Gallus gallus G3BP stress granule assembly factor 2 (G3BP2) [E1C769]

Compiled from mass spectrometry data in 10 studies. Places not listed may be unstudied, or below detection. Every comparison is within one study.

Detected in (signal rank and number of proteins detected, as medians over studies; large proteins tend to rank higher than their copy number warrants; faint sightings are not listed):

  liver [#800 of 5300 (1 study)]
  brain [#940 of 6300 (1 study)]
  chondrogenic micromass culture [#1400 of 5900 (1 study)]
  midbrain [#1500 of 5800 (1 study)]
  bursa of Fabricius (Gallus gallus with Reticuloendotheliosis virus) [#1500 of 5600 (1 study)]
  embryonic fibroblasts [#1200 of 2300 (1 study)]
  DT40 cells [#2100 of 5100 (2 studies, 1500 to 2600)]

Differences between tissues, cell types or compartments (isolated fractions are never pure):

  migrasomes (collagen) vs cell body [Gallus gallus embryo cells]: 1.4-fold lower (n=3)
  migrasomes (trypsin) vs cell body [Gallus gallus embryo cells]: 1.5-fold lower (n=2)

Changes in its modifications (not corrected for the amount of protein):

  S225+S227 phosphorylation (E1C769): 4 h incubation at 37.8 °C vs diapause [chicken embryos (blastoderm)]: 1.6-fold higher (n=3)